CAPZA1, F-actin-capping protein subunit alpha in Chlorocebus sabaeus

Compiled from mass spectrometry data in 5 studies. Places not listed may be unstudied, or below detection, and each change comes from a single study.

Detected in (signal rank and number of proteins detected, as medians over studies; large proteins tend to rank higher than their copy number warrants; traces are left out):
COS-7 cells | #480 of 7900 (1 study)
Vero E6 cells (Chlorocebus sabaeus with Severe acute respiratory syndrome coronavirus 2) | #960 of 4300 (4 studies, 370 to 1400)
Vero E6 cells | #1800 of 5100 (2 studies, 1400 to 2300)